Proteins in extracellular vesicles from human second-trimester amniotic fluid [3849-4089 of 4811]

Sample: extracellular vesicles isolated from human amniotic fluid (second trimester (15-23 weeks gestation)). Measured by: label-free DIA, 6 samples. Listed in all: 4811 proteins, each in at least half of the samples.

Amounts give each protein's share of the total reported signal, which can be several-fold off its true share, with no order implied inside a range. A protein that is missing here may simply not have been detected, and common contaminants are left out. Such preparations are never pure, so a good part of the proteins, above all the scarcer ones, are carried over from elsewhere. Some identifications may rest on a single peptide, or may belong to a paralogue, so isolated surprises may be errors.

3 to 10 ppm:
gene	protein_name
ABCC4	ATP-binding cassette sub-family C member 4
ABHD17B	Alpha/beta hydrolase domain-containing protein 17B
ABHD5	1-acylglycerol-3-phosphate O-acyltransferase ABHD5
ACOX1	Peroxisomal acyl-coenzyme A oxidase 1
ACP7	Acid phosphatase type 7
ACYP2	Acylphosphatase-2
ADAM28	Disintegrin and metalloproteinase domain-containing protein 28
ADAP1	Arf-GAP with dual PH domain-containing protein 1
ADPRH	ADP-ribosylhydrolase ARH1
AGFG1	Arf-GAP domain and FG repeat-containing protein 1
AKR1C4	Aldo-keto reductase family 1 member C4
ALDH3A2	Aldehyde dehydrogenase family 3 member A2
ANK2	Ankyrin-2
ANKRD22	Ankyrin repeat domain-containing protein 22
ANOS1	Anosmin-1
APOL2	Apolipoprotein L2
APP	Amyloid-beta precursor protein
AQP1	Aquaporin-1
ARHGAP12	Rho GTPase-activating protein 12
ARHGAP26	Rho GTPase-activating protein 26
ARHGAP35	Rho GTPase-activating protein 35
ARHGEF12	Rho guanine nucleotide exchange factor 12
ARHGEF39	Rho guanine nucleotide exchange factor 39
ARHGEF5	Rho guanine nucleotide exchange factor 5
ARSA	Arylsulfatase A
ATP5F1D	ATP synthase F(1) complex subunit delta, mitochondrial
ATP5MK	ATP synthase F(0) complex subunit k, mitochondrial
ATP5PB	ATP synthase peripheral stalk subunit b, mitochondrial
ATP7B	Copper-transporting ATPase 2
B3GALNT1	UDP-GalNAc:beta-1,3-N-acetylgalactosaminyltransferase 1
B3GNT6	Acetylgalactosaminyl-O-glycosyl-glycoprotein beta-1,3-N-acetylglucosaminyltransferase
BABAM2	BRISC and BRCA1-A complex member 2
BACE2	Beta-secretase 2
BBS7	BBSome complex member BBS7
BCAS1	Breast carcinoma-amplified sequence 1
BID	BH3-interacting domain death agonist
C1QTNF5	Complement C1q tumor necrosis factor-related protein 5
CAB39L	Calcium-binding protein 39-like
CAMK1D	Calcium/calmodulin-dependent protein kinase type 1D
CBFB	Core-binding factor subunit beta
CBX3	Chromobox protein homolog 3
CCDC25	Coiled-coil domain-containing protein 25
CCDC80	Coiled-coil domain-containing protein 80
CCDC93	Coiled-coil domain-containing protein 93
CDH3	Cadherin-3
CDK6	Cyclin-dependent kinase 6
CELSR1	Cadherin EGF LAG seven-pass G-type receptor 1
CENPV	Centromere protein V
CGN	Cingulin
CKAP5	Cytoskeleton-associated protein 5
CLDN17	Claudin-17
CLIC2	Chloride intracellular channel protein 2
CLSTN1	Calsyntenin-1
CNK3/IPCEF1/CNKSR3	CNK3/IPCEF1 fusion protein
COBLL1	Cordon-bleu protein-like 1
COG6	Conserved oligomeric Golgi complex subunit 6
COL2A1	Collagen alpha-1(II) chain
COX5B	Cytochrome c oxidase subunit 5B, mitochondrial
CPT2	Carnitine O-palmitoyltransferase 2, mitochondrial
CR1	Complement receptor type 1
CTBP2	C-terminal-binding protein 2
CTH	Cystathionine gamma-lyase
CTNNBL1	Beta-catenin-like protein 1
CYB5B	Cytochrome b5 type B
CYFIP2	Cytoplasmic FMR1-interacting protein 2
CYS1	Cystin-1
DDI2	Protein DDI1 homolog 2
DES	Desmin
DLGAP4	Disks large-associated protein 4
DNAJB11	DnaJ homolog subfamily B member 11
DNAJB2	DnaJ homolog subfamily B member 2
DYNC2LI1	Cytoplasmic dynein 2 light intermediate chain 1
DYRK2	Dual specificity tyrosine-phosphorylation-regulated kinase 2
EFNB3	Ephrin-B3
EGFLAM	Pikachurin
EIF4B	Eukaryotic translation initiation factor 4B
EIF5B	Eukaryotic translation initiation factor 5B
EMC1	ER membrane protein complex subunit 1
ENSA	Alpha-endosulfine
EPHA2	Ephrin type-A receptor 2
EPN2	Epsin-2
EPS15	Epidermal growth factor receptor substrate 15
ESYT1	Extended synaptotagmin-1
FAM168B	Myelin-associated neurite-outgrowth inhibitor
FAM83H	Protein FAM83H
FBL	rRNA 2'-O-methyltransferase fibrillarin
FBXL20	F-box/LRR-repeat protein 20
FBXO6	F-box only protein 6
FIS1	Mitochondrial fission 1 protein
FJX1	Four-jointed box protein 1
FKBP15	FK506-binding protein 15
FLAD1	FAD synthase
FRRS1	Ferric-chelate reductase 1
FZD1	Frizzled-1
GAB1	GRB2-associated-binding protein 1
GABARAPL2	Gamma-aminobutyric acid receptor-associated protein-like 2
GBP7	Guanylate-binding protein 7
GCNT4	Beta-1,3-galactosyl-O-glycosyl-glycoprotein beta-1,6-N-acetylglucosaminyltransferase 4
GJC1	Gap junction gamma-1 protein
GMPS	GMP synthase [glutamine-hydrolyzing]
GPHN	Gephyrin
GRK5	G protein-coupled receptor kinase 5
HACD3	Very-long-chain (3R)-3-hydroxyacyl-CoA dehydratase 3
HDDC2	5'-deoxynucleotidase HDDC2
HGSNAT	Heparan-alpha-glucosaminide N-acetyltransferase
HIP1R	Huntingtin-interacting protein 1-related protein
HM13	Signal peptide peptidase
HMCN1	Hemicentin-1
HNRNPF	Heterogeneous nuclear ribonucleoprotein F
HSDL2	Hydroxysteroid dehydrogenase-like protein 2
IDH3B	Isocitrate dehydrogenase [NAD] subunit beta, mitochondrial
IFT140	Intraflagellar transport protein 140 homolog
IFT80	Intraflagellar transport protein 80 homolog
IGHV2-5	Immunoglobulin heavy variable 2-5
IGKV2-40/IGKV2D-40	Immunoglobulin kappa variable 2-40
IGLV3-1	Immunoglobulin lambda variable 3-1
IGLV3-27	Immunoglobulin lambda variable 3-27
IL17RB	Interleukin-17 receptor B
INHA	Inhibin alpha chain
INPP5E	Phosphatidylinositol polyphosphate 5-phosphatase type IV
IPO11	Importin-11
ITPKC	Inositol-trisphosphate 3-kinase C
IVNS1ABP	Influenza virus NS1A-binding protein
KCNK13	Potassium channel subfamily K member 13
LAMTOR5	Ragulator complex protein LAMTOR5
LMCD1	LIM and cysteine-rich domains protein 1
LY96	Lymphocyte antigen 96
MAGT1	Dolichyl-diphosphooligosaccharide--protein glycosyltransferase subunit MAGT1
MAN1C1	Mannosyl-oligosaccharide 1,2-alpha-mannosidase IC
MATN1	Matrilin-1
MFSD8	Major facilitator superfamily domain-containing protein 8
MLF2	Myeloid leukemia factor 2
MNDA	Myeloid cell nuclear differentiation antigen
MTMR12	Myotubularin-related protein 12
MUC2	Mucin-2
MUC20	Mucin-20
NAA50	N-alpha-acetyltransferase 50
NBEAL2	Neurobeachin-like protein 2
NCF1B/NCF1C/NCF1	Putative neutrophil cytosol factor 1B
NDNF	Protein NDNF
NEB	Nebulin
NECTIN4	Nectin-4
NHSL3	NHS-like protein 3
NIPSNAP3A	Protein NipSnap homolog 3A
NUCB2	Nucleobindin-2
NUDCD1	NudC domain-containing protein 1
NUP214	Nuclear pore complex protein Nup214
ODAPH	Odontogenesis associated phosphoprotein
OMD	Osteomodulin
OSBPL3	Oxysterol-binding protein-related protein 3
PAAF1	Proteasomal ATPase-associated factor 1
PANK1/PANK3	Pantothenate kinase 1
PARP9	Protein mono-ADP-ribosyltransferase PARP9
PDCL3	Phosducin-like protein 3
PDHA1	Pyruvate dehydrogenase E1 component subunit alpha, somatic form, mitochondrial
PGLYRP3	Peptidoglycan recognition protein 3
PGM2L1	Glucose 1,6-bisphosphate synthase
PHKG2	Phosphorylase b kinase gamma catalytic chain, liver/testis isoform
PIP5K1B	Phosphatidylinositol 4-phosphate 5-kinase type-1 beta
PKD1	Polycystin-1
PKHD1L1	Fibrocystin-L
PLA2G2A	Phospholipase A2, membrane associated
PLA2G4A	Cytosolic phospholipase A2
PLAU	Urokinase-type plasminogen activator
PLEKHO2	Pleckstrin homology domain-containing family O member 2
POF1B	Protein POF1B
POGLUT1	Protein O-glucosyltransferase 1
POLR2C	DNA-directed RNA polymerase II subunit RPB3
PPP4R3A	Serine/threonine-protein phosphatase 4 regulatory subunit 3A
PPP6R2	Serine/threonine-protein phosphatase 6 regulatory subunit 2
PTBP3	Polypyrimidine tract-binding protein 3
PTGES	Prostaglandin E synthase
PTMA	Prothymosin alpha
PTPN12	Tyrosine-protein phosphatase non-receptor type 12
PTPRC	Receptor-type tyrosine-protein phosphatase C
PTPRK	Receptor-type tyrosine-protein phosphatase kappa
PUF60	Poly(U)-binding-splicing factor PUF60
RAB38	Ras-related protein Rab-38
RABGAP1	Rab GTPase-activating protein 1
RABGEF1	Rab5 GDP/GTP exchange factor
RAI14	Ankycorbin
RAP1GDS1	Rap1 GTPase-GDP dissociation stimulator 1
RBM39	RNA-binding protein 39
RBM47	RNA-binding protein 47
RECQL	ATP-dependent DNA helicase Q1
RELCH	RAB11-binding protein RELCH
RNPS1	RNA-binding protein with serine-rich domain 1
RPL23A	Large ribosomal subunit protein uL23
RRAGC	Ras-related GTP-binding protein C
RSPH4A	Radial spoke head protein 4 homolog A
RSPH9	Radial spoke head protein 9 homolog
SAE1	SUMO-activating enzyme subunit 1
SAMD9	Sterile alpha motif domain-containing protein 9
SBF1	Myotubularin-related protein 5
SCAI	Protein SCAI
SCLY	Selenocysteine lyase
SDR16C5	Epidermal retinol dehydrogenase 2
SEC24B	Protein transport protein Sec24B
SETD3	Actin-histidine N-methyltransferase
SH3GL3	Endophilin-A3
SIRT5	NAD-dependent protein deacylase sirtuin-5, mitochondrial
SLC34A1	Sodium-dependent phosphate transport protein 2A
SLC35C2	Solute carrier family 35 member C2
SLC5A8	Sodium-coupled monocarboxylate transporter 1
SLC6A6	Sodium- and chloride-dependent taurine transporter
SMAP2	Stromal membrane-associated protein 2
SMPDL3A	Cyclic GMP-AMP phosphodiesterase SMPDL3A
SMURF2	E3 ubiquitin-protein ligase SMURF2
SNRPB2/SNRPA	U2 small nuclear ribonucleoprotein B''
STC2	Stanniocalcin-2
STK39	STE20/SPS1-related proline-alanine-rich protein kinase
STOML2	Stomatin-like protein 2, mitochondrial
SUPT16H	FACT complex subunit SPT16
SYT1	Synaptotagmin-1
SYTL4	Synaptotagmin-like protein 4
TBC1D2	TBC1 domain family member 2A
TBK1	Serine/threonine-protein kinase TBK1
TCN2	Transcobalamin-2
TCTN3	Tectonic-3
TGFB2	Transforming growth factor beta-2 proprotein
THNSL2	Threonine synthase-like 2
TIGAR	Fructose-2,6-bisphosphatase TIGAR
TLN2	Talin-2
TMED1	Transmembrane emp24 domain-containing protein 1
TMEM236	Transmembrane protein 236
TMPRSS11A	Transmembrane protease serine 11A
TOMM70	Mitochondrial import receptor subunit TOM70
TOR3A	Torsin-3A
TPBG	Trophoblast glycoprotein
TPD52	Tumor protein D52
TSPAN33	Tetraspanin-33
UBE3B	Ubiquitin-protein ligase E3B
VIPAS39	Spermatogenesis-defective protein 39 homolog
VIT	Vitrin
VPS50	Syndetin
VSIG2	V-set and immunoglobulin domain-containing protein 2
WASHC4	WASH complex subunit 4
WDR19	WD repeat-containing protein 19
WWP2	NEDD4-like E3 ubiquitin-protein ligase WWP2
ZFYVE19	Abscission/NoCut checkpoint regulator
ZNRF2	E3 ubiquitin-protein ligase ZNRF2